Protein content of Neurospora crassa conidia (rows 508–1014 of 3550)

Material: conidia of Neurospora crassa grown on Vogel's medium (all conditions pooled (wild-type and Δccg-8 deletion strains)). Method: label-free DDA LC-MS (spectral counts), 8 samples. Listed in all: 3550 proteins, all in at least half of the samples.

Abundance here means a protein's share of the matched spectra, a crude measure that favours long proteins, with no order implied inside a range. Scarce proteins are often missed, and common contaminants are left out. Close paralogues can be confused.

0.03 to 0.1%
Symbol,Accession,Protein
103E1.170,Q870Y1,Mannose-6-phosphate isomerase
1A9.200,Q9P748,Eukaryotic translation initiation factor 3 subunit F
20H10.080,P19968,NADH-ubiquinone oxidoreductase 21.3 kDa subunit
acd-3,Q1K855,Acyl-CoA dehydrogenase family member 11
ace-3,Q1K937,Pyruvate dehydrogenase E1 component subunit beta
acr-2,O74633,DNA-directed RNA polymerase I subunit RPA2
ad-3A,Q1K910,Phosphoribosylaminoimidazole-succinocarboxamide synthase
ad-9,Q7SD96,phosphoribosylglycinamide formyltransferase 1
adi1,Q7RXR1,Acireductone dioxygenase
aga-1,P33280,Arginase
ala,Q7RZ96,alanine transaminase
alc-1,P18407,Allantoicase
alo-1,Q7SGY1,"Putative D-arabinono-1,4-lactone oxidase"
amph-1,Q7S814,Amphiphysin-like lipid raft protein
anx14,V5INK4,Annexin
ara-1,Q7S785,Leucine aminopeptidase 2
arg-2,P22572,Carbamoyl phosphate synthase arginine-specific small chain
arg-8,Q9P3I3,"Acetylornithine aminotransferase, mitochondrial"
aro-2,Q12640,Chorismate synthase aro-2
aro-8,P80576,Phospho-2-dehydro-3-deoxyheptonate aldolase
arp-3,P78712,Actin-related protein 3
arp-4,Q7SHR0,Actin-related protein 4
arp2,Q1K5W6,Actin-6
B1D1.150,Q9P6A5,Probable vesicular-fusion protein sec17 homolog
B23G1.170,Q872T7,4-hydroxyphenylpyruvate dioxygenase
B7H23.090,Q7S7L7,Methionine aminopeptidase 2
B9K17.150,A7UWD5,"Arginine biosynthesis bifunctional protein ArgJ, mitochondrial"
bna1,Q7SDX3,"3-hydroxyanthranilate 3,4-dioxygenase"
camk-1,V5IQT6,Ca/CaM-dependent kinase-1
cat-3,Q9C169,Catalase-3
ccg-13,Q1K678,BYS1 domain-containing protein
ccg-15,Q1K6S6,Clock-controlled gene-15
cdc28,Q7RVB3,Cyclin-dependent kinase 1
ck-1a,V5IQ40,non-specific serine/threonine protein kinase
cka,Q8TG13,Casein kinase II subunit alpha
clf-1,Q7SGD2,Pre-mRNA-splicing factor clf-1
cna-1,Q05681,Serine/threonine-protein phosphatase 2B catalytic subunit
con-10,P10713,Conidiation-specific protein 10
con-6,P34762,Conidiation-specific protein 6
con-8,P10169,Conidiation-specific protein 8
COQ6,Q7SHS8,"Ubiquinone biosynthesis monooxygenase COQ6, mitochondrial"
cot-1,P38679,Serine/threonine-protein kinase cot-1
cpr2,Q7S7Z6,Peptidyl-prolyl cis-trans isomerase B
cprA,Q7SEI4,NADPH--cytochrome P450 reductase
crf4-1,Q7RXH5,Chromatin remodelling complex ATPase chain ISW1
crp-27,Q7RV75,Small ribosomal subunit protein uS8
crp-46,Q9P720,Large ribosomal subunit protein uL13
crp-63,Q7RXY1,Large ribosomal subunit protein eL32
crp-7,O93798,Small ribosomal subunit protein eS21
cry,Q7SI68,"Putative cryptochrome DASH, mitochondrial"
ctc-1,Q7RWW0,FACT complex subunit ctc-1
cya-4,P06810,"Cytochrome c oxidase subunit 5, mitochondrial"
cyn1,Q871Z4,Cyanate hydratase
cyp41,Q9P3X9,41 kDa peptidyl-prolyl cis-trans isomerase
cys-17,Q7RYW6,Cysteine synthase 1
cys-9,P51978,Thioredoxin reductase
cyt-1,P07142,"Cytochrome c1, heme protein, mitochondrial"
dim-8,Q7S9R0,DNA damage-binding protein 1
dot,Q7SFD6,Synaptojanin-1
drh-10,Q7S5D9,ATP-dependent RNA helicase dhh1
eif3g,Q6MFP4,Eukaryotic translation initiation factor 3 subunit G
eif3h,Q7S9Y9,Eukaryotic translation initiation factor 3 subunit H
eth-1,P48466,S-adenosylmethionine synthase
fac-1,Q9P5K9,F-actin-capping protein subunit alpha
fal-1,Q9P735,ATP-dependent RNA helicase fal-1
fpp,Q92250,Farnesyl pyrophosphate synthase
gel-3,Q1K677,"1,3-beta-glucanosyltransferase"
gel-4,Q7S962,"1,3-beta-glucanosyltransferase"
gh31-3,F5HHN2,Probable alpha/beta-glucosidase agdC
gh38-1,Q7S1L0,alpha-mannosidase
gh63-1,V5IM04,Mannosyl-oligosaccharide glucosidase
gla-1,P14804,Glucoamylase
gna-1,Q05425,Guanine nucleotide-binding protein alpha-1 subunit
gnb-1,F5HH30,Guanine nucleotide-binding protein beta subunit
gst-2,Q1K7N7,glutathione transferase
gtt-1,Q7S3C8,Glycylpeptide N-tetradecanoyltransferase
hat-2,Q7S7N3,Histone acetyltransferase type B subunit 2
hcr-1,Q7S931,Eukaryotic translation initiation factor 3 subunit J
hel-1,Q8WZS3,RuvB-like helicase 1
hH1,Q8J0U2,Histone H1
hh2a,Q8X132,Histone H2A
hh2b,P37210,Histone H2B
his-2,Q7SDF1,ATP phosphoribosyltransferase
his-6,Q1K5X9,Imidazole glycerol phosphate synthase hisHF
his-7,Q7RXQ8,1-(5-phosphoribosyl)-5-[(5-phosphoribosylamino)methylideneamino] imidazole-4-carboxamide isomerase
hog-1,Q96TL5,Mitogen-activated protein kinase hog-1
hom-1,Q7SF95,aspartate-semialdehyde dehydrogenase
hsp78,Q7SDI0,Heat shock protein 78
isn-1,Q7SDZ1,IMP-specific 5'-nucleotidase 1
kin,P48467,Kinesin heavy chain
lys-4,Q870W1,"Homoaconitase, mitochondrial"
mak-1,Q7RVR1,Mitogen-activated protein kinase
mak-2,V5IKE7,Mitogen-activated protein kinase
mbf-1,Q871W6,Multiprotein-bridging factor 1
mcb,Q01386,cAMP-dependent protein kinase regulatory subunit
mef1,Q7SH14,"Elongation factor G, mitochondrial"
mig-11,Q7RXA0,Carboxyvinyl-carboxyphosphonate phosphorylmutase
mig-5,Q1K5R1,Aldo-keto reductase family 1 member C13
mig-9,Q7S2K8,Pyridoxal reductase
mpg-1,Q7RVR8,Mannose-1-phosphate guanyltransferase
mpp,P23955,Mitochondrial-processing peptidase subunit alpha
mrp13,Q7RYW7,Small ribosomal subunit protein mS27
mrpl35,Q7RXV8,Large ribosomal subunit protein mL38
mus-18,Q01408,UV-damage endonuclease
myo-1,Q7SDM3,Myosin-1
NAT10,V5ILM7,RNA cytidine acetyltransferase
nca-1,Q1K909,Calcium-transporting ATPase
NCU00028,U9W4Q7,"S-(Hydroxymethyl)glutathione dehydrogenase, variant"
NCU00050,Q7RWS2,Pyruvate dehydrogenase X component
NCU00095,Q7RYN3,Tetratricopeptide repeat protein 1
NCU00122,Q7RYK7,aspartyl aminopeptidase
NCU00137,U9W337,SsDNA binding protein
NCU00162,Q7RXP6,L-type lectin-like domain-containing protein
NCU00169,Q7RXN9,Translocation complex component
NCU00173,Q7RXB4,S-formylglutathione hydrolase
NCU00243,Q7RZW8,Microtubule-associated protein RP/EB family member 1
NCU00273,Q7RZU0,Nuclear pore complex subunit Nup192
NCU00350,Q7RZL5,Epoxide hydrolase
NCU00360,Q7RZK6,NAD dependent epimerase/dehydratase
NCU00378,Q7RYT1,Aldehyde dehydrogenase
NCU00397,Q7RYR3,SGNH hydrolase-type esterase domain-containing protein
NCU00410,Q1K5S6,Eukaryotic release factor 1
NCU00443,U9W553,Ran-specific GTPase-activating protein 1
NCU00465,U9WH18,Chaperone dnaJ
NCU00472,Q7RXX3,Hsp90 chaperone protein kinase-targeting subunit
NCU00520,Q7SCL7,Oxidoreductase
NCU00549,Q7SF99,Glutathione transferase omega-1
NCU00573,Q7SF77,Hsp70-like protein
NCU00579,V5IQ74,"Oxysterol binding protein 1, variant"
NCU00605,Q7SI46,ThiF domain-containing protein
NCU00655,V5IR42,enoyl-[acyl-carrier-protein] reductase
NCU00659,V5IQI1,Nuclear protein Qri2/Nse4
NCU00669,Q7SHY4,Dolichyl-diphosphooligosaccharide--protein glycosyltransferase subunit WBP1
NCU00673,Q7SHY0,Serine protease p2
NCU00742,Q7SED6,Glycerol-3-phosphate dehydrogenase
NCU00766,Q7SFW3,Uncharacterized protein
NCU00768,Q7SFW1,mRNA binding post-transcriptional regulator
NCU00792,Q7SFT9,Branched-chain-amino-acid aminotransferase
NCU00838,Q7SDA1,3-dehydroshikimate dehydratase
NCU00847,Q7SD92,7alpha-cephem-methoxylase P8 chain related protein
NCU00864,Q7SFG7,TIM-barrel enzyme family protein
NCU00879,V5IQ04,Serine-threonine kinase receptor-associated protein
NCU00880,Q7SFF1,Phospholipase A-2-activating protein
NCU00895,Q7SFD7,RAB GTPase Ypt5
NCU00904,Q7SCV2,D-lactate dehydrogenase
NCU00936,V5IPY2,Succinate-semialdehyde dehydrogenase
NCU00971,Q7SGF1,Ribosomal protein S12
NCU00979,Q7SGE3,60S acidic ribosomal protein P2
NCU01002,Q1K8E3,Coatomer subunit epsilon
NCU01100,Q1K877,SEP-domain-containing protein
NCU01170,Q1K863,AMP-dependent synthetase/ligase domain-containing protein
NCU01241,Q1K816,Mitochondrial carrier protein
NCU01419,Q1K6M1,Quinone oxidoreductase
NCU01455,A3RNH7,Signal recognition particle subunit SRP72
NCU01523,F5H8U4,GTP-binding protein ypt3
NCU01546,F5H9D4,coproporphyrinogen oxidase
NCU01555,Q1K4Y1,Uncharacterized protein
NCU01587,V5IPJ8,Cofilin
NCU01701,V5IPH8,Ribitol kinase
NCU01704,Q1K5G9,"D-xylose 1-dehydrogenase (NADP(+), D-xylono-1,5-lactone-forming)"
NCU01728,V5INJ7,6-phosphofructo-2-kinase
NCU01767,F5HHC3,Phophatase 2C family protein
NCU01793,Q1K554,RNA binding domain-containing protein
NCU01821,Q7RWC1,Alanine-glyoxylate aminotransferase
NCU01827,Q1K580,60S ribosomal protein L27
NCU01857,Q7SHE9,DEAD/DEAH box RNA helicase
NCU01861,Q7SHE5,Short chain dehydrogenase/reductase family protein
NCU01919,Q7SH87,Ubiquitin carboxyl-terminal hydrolase
NCU01939,Q7SDN4,Nonsense-mediated mRNA decay protein
NCU01948,Q7SDY8,Ribosomal protein Srp1
NCU02018,Q7SFL4,Short chain dehydrogenase
NCU02064,Q7SEZ9,MICOS complex subunit
NCU02076,Q7SEY8,Eukaryotic translation initiation factor 4E
NCU02097,Q7SDB3,Short chain dehydrogenase
NCU02126,Q7SE49,Isovaleryl-CoA dehydrogenase
NCU02127,Q7SE48,methylcrotonoyl-CoA carboxylase
NCU02128,V5IP06,D-arabinitol dehydrogenase
NCU02203,Q7S469,RING-type E3 ubiquitin transferase
NCU02414,Q7S4E5,Translation initiation factor eIF2B subunit epsilon
NCU02425,V5IKZ9,PH domain-containing protein
NCU02473,Q7SG91,Nucleoporin Nup44
NCU02479,Q7SG85,Glutamate--ammonia ligase
NCU02480,V5IP82,Short-chain dehydrogenase/reductase
NCU02493,Q7SG71,Proteasome subunit alpha type
NCU02520,Q7SHU3,Thioredoxin
NCU02541,Q7SHS3,Dolichyl-diphosphooligosaccharide--protein glycosyltransferase subunit 1
NCU02563,Q7SHQ2,Transcription elongation factor
NCU02596,Q7SG24,Uncharacterized protein
NCU02690,Q7SH39,Mitochondrial integral membrane protein
NCU02704,Q7SH25,Dihydrolipoamide acetyltransferase component of pyruvate dehydrogenase complex
NCU02707,Q7SH22,60S ribosomal protein L6
NCU02727,Q7SGC2,Aminomethyltransferase
NCU02736,V5IPB2,RRM domain-containing protein
NCU02771,Q7SE23,Uroporphyrinogen decarboxylase
NCU02781,Q7SE13,Actin-related protein 2/3 complex subunit
NCU02786,V5IRA9,Glucose-6-phosphate 1-epimerase
NCU02808,Q7SEK6,Nucleoporin NSP1-like C-terminal domain-containing protein
NCU02812,Q7SEK2,Uridylate kinase
NCU02813,Q7SEK1,Eukaryotic translation initiation factor 3 subunit M
NCU02888,Q7SHL6,Uncharacterized protein
NCU02905,Q7SHJ9,60S ribosomal protein L23
NCU02936,Q7SHG8,Proline dehydrogenase
NCU03038,Q7SDH0,40S ribosomal protein S13
NCU03050,V5IQ94,Arp2/3 complex 34 kDa subunit
NCU03065,Q7SCS6,Mitotic control protein dis3
NCU03087,V5IRK3,Diploid state maintenance protein chpA
NCU03101,Q7SFZ3,DUF1750-domain-containing protein
NCU03126,Q7SFW9,HMG box domain-containing protein
NCU03207,Q7SGW2,Ran GTPase activating protein 1
NCU03261,V5IPX9,Splicing factor U2AF 23 kDa subunit
NCU03283,V5IR23,2-keto-4-pentenoate hydratase
NCU03290,V5IQR9,Dipeptidyl-peptidase V
NCU03303,Q7SEP0,TUG ubiquitin-like domain-containing protein
NCU03310,Q7SEN4,Prohibitin
NCU03357,V5IN07,Ubiquitin conjugation factor E4
NCU03366,Q7RX24,G2/M phase checkpoint control protein Sum2
NCU03370,V5IN05,CAP20-virulence factor
NCU03372,Q1K4Z8,propanoyl-CoA C-acyltransferase
NCU03399,Q7RY12,YAG7-like dimerisation domain-containing protein
NCU03515,Q1K4P2,Cell division control protein 10
NCU03561,Q1K4V9,Mitochondrial carrier protein
NCU03617,Q1K7R5,Haloacid dehalogenase
NCU03662,Q1K6P6,MKT1 protein
NCU03690,Q1K804,Importin beta-2 subunit
NCU03731,Q1K7X7,HAD superfamily hydrolase
NCU03732,Q1K7X6,SIS1
NCU03755,Q1K7B9,Flavin dependent monooxygenase
NCU03795,Q1K7H5,Cell division control protein 12
NCU03801,Q1K7G9,Alkaline phosphatase
NCU03859,Q7RW75,MYG1 protein
NCU03870,V5ILI5,Uncharacterized protein
NCU03891,Q7RZD6,Peptide-methionine (R)-S-oxide reductase
NCU03893,Q7RZD4,Short-chain dehydrogenase/reductase SDR
NCU03929,Q1K5Y9,Acyl-CoA synthetase
NCU03935,Q7RZC2,Homoserine dehydrogenase
NCU03944,Q7RZB7,WD repeat containing protein 2
NCU03947,Q7RV01,E3 ubiquitin-protein ligase
NCU03981,V5ILK5,Elongation factor Tu GTP binding domain-containing protein
NCU03988,Q7RXJ4,60S ribosomal protein L18
NCU04078,Q7RZE2,hydroxyacid-oxoacid transhydrogenase
NCU04087,Q7RWM2,Aha1 domain-containing protein
NCU04090,Q7RWL9,Niemann-Pick C1 protein
NCU04116,V5IMQ8,DUF618 domain-containing protein
NCU04121,Q1K7M9,AP-1 complex subunit gamma
NCU04137,F5HEM8,Vacuolar protein sorting-associated protein Vps5
NCU04164,V5IMR2,RRM domain-containing protein
NCU04187,Q1K7E2,Cap binding protein
NCU04232,Q1K7K0,Rho termination factor N-terminal domain-containing protein
NCU04252,Q1K7I9,SNARE docking complex subunit
NCU04264,Q1K7I3,Glutamate--ammonia ligase
NCU04272,V5IMT4,ZZ type zinc finger domain-containing protein
NCU04288,Q7S7P1,Poly(A)+ RNA export protein
NCU04289,Q1K782,ethanolamine-phosphate cytidylyltransferase
NCU04303,Q1K728,asparagine synthase (glutamine-hydrolyzing)
NCU04314,Q7S7L2,STF2-like protein
NCU04317,Q1K721,DUF431 domain-containing protein
NCU04323,V5IMU0,dihydroorotase
NCU04334,Q7RX42,Chaperonin
NCU04342,Q7RX34,CENP-V/GFA domain-containing protein
NCU04427,Q7RZ47,MHD domain-containing protein
NCU04442,Q7RZ32,UDP-glucose 4-epimerase
NCU04443,Q7RZ31,Quinone oxidoreductase
NCU04470,Q7RYD7,5'-deoxynucleotidase
NCU04592,Q1K625,3-oxoacyl-(Acyl-carrier-protein) reductase
NCU04606,V5IL21,"Pre-mRNA splicing factor, variant"
NCU04635,Q1K6H8,CsbD-like domain-containing protein
NCU04676,Q1K6E9,Glutathione S-transferase
NCU04757,Q7S696,Altered inheritance of mitochondria protein 21
NCU04768,Q7S640,Electron transfer flavoprotein-ubiquinone oxidoreductase
NCU04815,Q7S6M0,Lactoylglutathione lyase
NCU04930,V5IPT2,Carboxylesterase type B domain-containing protein
NCU04940,Q7S3S7,Reticulon-4-interacting protein 1
NCU05027,Q7RX61,"Altered inheritance of mitochondria protein 24, mitochondrial"
NCU05164,Q7S8G9,Short chain dehydrogenase/reductase SDR
NCU05185,Q7S8E0,Bifunctional cytochrome P450/NADPH--P450 reductase
NCU05196,V5IP41,Mitochondrial DnaJ chaperone
NCU05289,Q7S908,Nucleolar GTP-binding protein 1
NCU05291,Q7S907,Polyamine acetyltransferase
NCU05306,Q7S8Z4,Pyridoxamine 5'-phosphate oxidase Alr4036 family FMN-binding domain-containing protein
NCU05400,Q1K8R9,LsmAD domain-containing protein
NCU05419,Q1K8J0,hydroxymethylglutaryl-CoA lyase
NCU05495,Q7S6U4,Cyanovirin-N homolog
NCU05499,Q7S6U0,"homogentisate 1,2-dioxygenase"
NCU05513,Q7S6S6,RCC1-like domain-containing protein
NCU05517,Q7S6S2,Mitochondrial genome maintenance protein MGM101
NCU05558,Q7S705,acetyl-CoA C-acyltransferase
NCU05594,Q7S6W9,L-galactose dehydrogenase
NCU05606,Q7S6V9,Glucosidase 2 subunit beta
NCU05650,Q7S610,Karyopherin Kap123
NCU05778,Q7S5R5,Iron-sulfur cluster assembly protein
NCU05844,Q7S5J9,Uncharacterized protein
NCU05937,Q7S2E1,GDP-mannose pyrophosphorylase
NCU06009,Q7S2E8,Oxidoreductase
NCU06052,Q7S4Z8,DnaJ domain-containing protein
NCU06080,Q7S492,Enoyl reductase (ER) domain-containing protein
NCU06099,Q7S5I8,Eukaryotic translation initiation factor 2A
NCU06105,Q7S5I2,ADP-ribosylation factor-binding protein GGA1
NCU06200,Q7SBC3,DUF1682 domain-containing protein
NCU06210,Q7SBB3,Large ribosomal subunit protein eL28
NCU06220,U9W2W2,Uncharacterized protein
NCU06272,Q7SB69,Mito ribosomal protein S16
NCU06300,Q7SAD0,guanylate kinase
NCU06344,Q7S9W2,Disulfide isomerase
NCU06346,Q7S9W0,ACB domain-containing protein
NCU06355,Q7S9V1,Karyopherin
NCU06397,V5IQ46,Profilin
NCU06448,Q7RYW9,Enoyl-CoA hydratase
NCU06532,Q7S895,Dihydroorotate reductase PyrE
NCU06540,Q7S9I6,Topisomerase II associated protein
NCU06544,P87253,Protein kinase C-like
NCU06560,Q7S9H5,HTH APSES-type domain-containing protein
NCU06644,Q1K6W4,RanBD1 domain-containing protein
NCU06649,Q7S7I2,Nuclear pore complex protein Nup85
NCU06661,Q1K6Z3,60S ribosomal protein L22
NCU06684,V5ILH6,RNA binding protein
NCU06743,F5HE85,Plectin/eS10 N-terminal domain-containing protein
NCU06761,Q1K8S9,sphinganine-1-phosphate aldolase
NCU06781,Q1K8Y9,"1,3-beta-glucanosyltransferase"
NCU06868,Q7S0J9,Sec23/Sec24 family protein
NCU06877,V5IKG5,"CRAL/TRIO domain-containing protein, variant"
NCU06880,Q7S3H3,AhpC/TSA family protein
NCU06914,Q7S3D9,histidine--tRNA ligase
NCU06923,Q7S3D0,Methionine aminopeptidase
NCU06945,Q7S0H1,NmrA-like domain-containing protein
NCU06986,V5INW6,DUF221 domain-containing protein
NCU07012,Q7S8D4,SH3 domain-containing protein
NCU07020,Q7S9B5,Vacuolar protein sorting-associated protein vps17
NCU07082,Q7S6E2,aspartate--tRNA ligase
NCU07112,Q7S663,Uncharacterized protein
NCU07120,Q7S6D2,DUF1264 domain-containing protein
NCU07240,V5ILS1,Aflatoxin B1 aldehyde reductase member 2
NCU07282,Q7S985,RNA polymerase II degradation factor 1
NCU07349,Q7S167,BTB domain transcription factor
NCU07362,Q7S0C1,L-lactate ferricytochrome c oxidoreductase
NCU07380,Q7S2I2,Eukaryotic translation initiation factor 3 subunit D
NCU07414,Q7S1F9,DnaJ family protein
NCU07434,Q7SF19,Short-chain dehydrogenase/reductase SDR
NCU07451,Q7SF04,methionine--tRNA ligase
NCU07458,Q7SD48,Phosphoacetylglucosamine mutase
NCU07506,V5INQ1,"Fumarylacetoacetate hydrolase, variant"
NCU07514,U9W3R7,Transcription factor hoxa13
NCU07554,Q7S024,Structural maintenance of chromosomes protein
NCU07661,Q7S9N8,SigF-like NTF2-like domain-containing protein
NCU07719,Q7S8S0,isopentenyl-diphosphate Delta-isomerase
NCU07734,Q7S8Q7,Zinc finger protein gcs1
NCU07738,Q7S0V4,Ca3427-like PBP 2 domain-containing protein
NCU07755,Q7S1S3,Tyrosine--tRNA ligase
NCU07806,Q7S1C2,Altered inheritance of mitochondria protein 11
NCU07853,Q7SBV5,Uricase
NCU07859,Q7SBV0,sphingolipid C(9)-methyltransferase
NCU07866,Q7SBU3,Pre-mRNA-splicing factor
NCU07895,Q7S881,N-acetyltransferase domain-containing protein
NCU07936,Q7S9Y2,NMDA receptor-regulated protein 1
NCU07941,Q7S9X7,Aspartate aminotransferase
NCU08008,Q7SAN3,Adenylyl cyclase-associated protein
NCU08030,Q7SAL1,"DNA-directed RNA polymerases I, II, and III subunit RPABC3"
NCU08034,Q7SAK7,Small nuclear ribonucleoprotein U
NCU08044,Q7SAJ7,Oxidoreductase
NCU08057,Q7SGM6,Short chain dehydrogenase/reductase
NCU08092,Q7SGJ2,Nipsnap family protein
NCU08267,Q7S8K0,Activating signal cointegrator 1 complex subunit 3
NCU08273,Q7S8J4,Plasma membrane channel protein
NCU08277,Q7S8J0,Eukaryotic translation initiation factor 2 alpha subunit
NCU08291,Q7SA94,Ferrochelatase
NCU08295,Q7SA91,RNA-binding La domain-containing protein
NCU08330,Q7SA59,DJ-1/PfpI domain-containing protein
NCU08344,Q7RW15,60s ribosomal protein
NCU08390,Q7SD61,N-acetyltransferase domain-containing protein
NCU08402,Q7SC51,Zinc-binding alcohol dehydrogenase
NCU08500,V5IPM8,40S ribosomal protein S8
NCU08507,Q7SC94,Zinc finger protein zpr1
NCU08516,Q7SBX7,Aldose 1-epimerase
NCU08549,Q7SBK1,UDP-galactose 4-epimerase
NCU08561,Q7SAV0,Succinate/fumarate mitochondrial transporter
NCU08578,Q7S021,Oxysterol binding protein
NCU08671,Q7S8W4,Phosphomevalonate kinase
NCU08687,Q7S869,Galactokinase
NCU08877,Q7S790,Glycine cleavage system H protein
NCU08882,Q7S754,NAD binding Rossmann fold oxidoreductase
NCU08923,Q7S753,Zinc knuckle domain-containing protein
NCU08935,Q7S7F6,Peroxisomal-coenzyme A synthetase
NCU08944,V5IM13,N-acetyltransferase complex ARD1 subunit
NCU08946,Q1K6R7,Prohibitin
NCU08955,V5INH4,UBX domain-containing protein
NCU08956,Q1K6L0,MSP domain-containing protein
NCU08959,Q7S797,Uncharacterized protein
NCU08964,Q7S7F0,60S ribosomal protein L10
NCU08973,Q7S2Z6,SNARE protein Ykt6
NCU08977,Q7S2Z2,Long-chain-alcohol oxidase
NCU08997,U9W3G5,Alkaline phosphatase
NCU09014,Q7S0R9,Cleavage and polyadenylation specificity factor subunit 5
NCU09056,Q7S1U3,Nucleoporin NUP37
NCU09058,Q7S1U1,Enoyl-CoA hydratase
NCU09118,V5IPM9,DNA topoisomerase I
NCU09169,Q7S346,NmrA family transcriptional regulator
NCU09209,Q1K6D3,Galactose oxidase
NCU09237,Q7SCU3,KH domain RNA binding protein
NCU09403,Q7S289,NmrA family protein
NCU09429,Q7S0B3,Flavin-containing monooxygenase
NCU09438,Q7S1X7,Translation repressor/antiviral protein Ski3
NCU09442,Q7S1X3,DUF757 domain-containing protein
NCU09519,Q7S1P6,"2,5-diketo-D-gluconic acid reductase A"
NCU09560,V5IKC6,Superoxide dismutase
NCU09579,Q7S4M1,Retinol dehydrogenase 12
NCU09657,Q7S266,GYF domain-containing protein
NCU09674,Q1K6Q9,O-methyltransferase family 3
NCU09711,Q7S2R5,Vacuolar import and degradation protein 27
NCU09715,Q7S2R1,Trehalose-6-phosphate synthase
NCU09721,Q7S2Q5,AP complex subunit beta
NCU09783,Q7S5T8,D-isomer specific 2-hydroxyacid dehydrogenase
NCU09789,Q7S604,Adenylosuccinate synthetase
NCU09794,Q7S5Z9,NAD-binding Rossmann fold oxidoreductase
NCU09819,Q7SCP8,Peptidyl-prolyl cis-trans isomerase-like 1
NCU09886,Q7S228,Mesaconyl-C4 CoA hydratase
NCU09896,Q7S203,Adenylyl-sulfate kinase
NCU09911,Q7S145,Formyltetrahydrofolate deformylase
NCU10311,A7UXE7,Mitochondrial ribosomal protein subunit S4
NCU10360,A7UWF1,Kelch domain-containing protein
NCU10572,V5ILT5,Short chain oxidoreductase
NCU10747,A7UWA2,Nucleoporin Pom152
NCU10810,A7UW79,mRNA splicing protein
NCU10852,V5IPM4,Beta-hexosaminidase
NCU10927,A7UWE1,Signal recognition particle subunit SRP68
NCU11129,A7UWJ0,Carboxypeptidase s
NCU11195,A7UVX7,D-isomer specific 2-hydroxyacid dehydrogenase
NCU11264,A7UWB6,Uncharacterized protein
NCU11288,A7UWH7,Probable Xaa-Pro aminopeptidase NCU11288
NCU11321,A7UWT0,Ribosomal L1 domain-containing protein 1
NCU11369,V5IM28,BAR domain-containing protein
NCU11381,A7UX64,Diphosphomevalonate decarboxylase
NCU12046,V5IKT0,Gamma-butyrobetaine dioxygenase
NCU16466,V5IRR9,Nucleic acid-binding protein
NCU16698,U9W5F4,Twinfilin-1
NCU16742,V5IN02,Uncharacterized protein
nde-2,Q7S2Y9,NADH:ubiquinone reductase (non-electrogenic)
nic-3,Q7S3C9,Kynurenine 3-monooxygenase
nic-6,Q7SI03,nicotinate phosphoribosyltransferase
nmt-1,A7UXC1,4-amino-5-hydroxymethyl-2-methylpyrimidine phosphate synthase
nuo-21,P25711,"NADH-ubiquinone oxidoreductase 21 kDa subunit, mitochondrial"
nuo-24,P40915,"NADH-ubiquinone oxidoreductase 24 kDa subunit, mitochondrial"
nuo-32,P24919,"NADH-ubiquinone oxidoreductase 29.9 kDa subunit, mitochondrial"
nuo17.8,P42116,"NADH-ubiquinone oxidoreductase 17.8 kDa subunit, mitochondrial"
nup-20,Q7RZF5,Protein transport protein sec13
os-1,Q1K908,histidine kinase
pca-1,Q7S051,Proteasome subunit alpha type 6
pca-2,Q8X077,Probable proteasome subunit alpha type-2
pca-3,Q7S2D6,Proteasome subunit alpha type
pca-5,Q7S903,Proteasome subunit alpha type
pca-6,Q1K6X9,Proteasome subunit alpha type
pcb-1,Q7S0Q9,Proteasome subunit beta
pcb-5,Q7SD84,Proteasome subunit beta
pcb-6,Q7SCR7,Proteasome component C5
pcb-7,Q7S0B8,Proteasome subunit beta
pdx-1,Q9C1K6,Probable pyridoxal 5'-phosphate synthase subunit pdx-1
pef-1,V5IQJ2,EF hand domain-containing protein
pep-4,Q01294,Vacuolar protease A
pph-1,P48580,Serine/threonine-protein phosphatase PP2A catalytic subunit
ppm-1,Q7RYP0,6-phosphogluconolactonase
ppt-1,Q1K4R9,Serine/threonine-protein phosphatase
prm-1,Q7SD47,Protein arginine N-methyltransferase 1
pro-3,Q1K6U2,glutamate-5-semialdehyde dehydrogenase
qcr7,Q871K1,Cytochrome b-c1 complex subunit 7
rad23,Q7S306,UV excision repair protein RAD23
rco-1,P78706,Transcriptional repressor rco-1
rgb-1,V5IPN6,Protein phosphatase PP2A regulatory subunit B
rho-1,Q7RXU8,Rho-type GTPase
rnp-2,Q7SB53,mRNA-capping enzyme subunit alpha
rnr-1,Q9UW15,Ribonucleoside-diphosphate reductase large chain
ro-4,P38673,Actin-like protein
rpa-1,Q1K7R9,Replication protein A subunit
rpl-11,Q7RVN0,Large ribosomal subunit protein uL5
rpl-17,Q9HE25,Large ribosomal subunit protein uL22
rpl-28,P08978,Large ribosomal subunit protein uL15
rpl-30,Q7S7F1,Large ribosomal subunit protein eL30
rpn-10,Q1K946,26S proteasome regulatory subunit S5A
rpn-12,Q7S027,26S proteasome non-ATPase regulatory subunit 8
rpn-3,Q7S4G9,26S proteasome non-ATPase regulatory subunit 3
rpn-7,Q7RZ97,Proteasome regulatory particle
rps-16,Q7SFJ9,Small ribosomal subunit protein uS9
rps-25,Q7SC06,Small ribosomal subunit protein eS25
sec53,Q7SCR9,Phosphomannomutase
ser-7,Q7RWH9,phosphoserine transaminase
sey1,Q9P5X6,Protein sey1
sod-1,P07509,Superoxide dismutase [Cu-Zn]
ssp-1,O60045,Peptidyl-prolyl cis-trans isomerase ssp-1
stk-10,V5IQP2,non-specific serine/threonine protein kinase
stk-48,Q7SCC3,Protein-serine/threonine kinase
svf-1,Q7RX39,Ceramide-binding protein svf-1
syn-2,Q1K7J3,Syntaxin 2
tca-17,Q7SES6,L-lactate dehydrogenase
tca-2,V5IQA3,Citrate synthase
tif-6,Q7S2W6,Eukaryotic translation initiation factor 6
tim44,Q1K930,Mitochondrial inner membrane translocase subunit TIM44
tre-1,Q7SGH9,Trehalase
trf-3,Q7S3C4,Transcription elongation factor spt5
trp-1,P00908,Multifunctional tryptophan biosynthesis protein
trp-2,F5HB18,Anthranilate synthase component I
ura-5,Q7RVF7,Orotate phosphoribosyltransferase
vac8,Q7RXW1,Vacuolar protein 8
vma-4,Q01278,V-type proton ATPase subunit E
vma-5,Q7S202,V-type proton ATPase subunit C
vma-6,P53659,V-type proton ATPase subunit d
vph-1,Q01290,V-type proton ATPase subunit a
vsp-1,Q7SB97,Sorting nexin mvp1
vtr-7,P0C583,Small COPII coat GTPase sar1
ypt-1,P33723,GTP-binding protein ypt1
ytm1,Q9C2I5,Ribosome biogenesis protein ytm1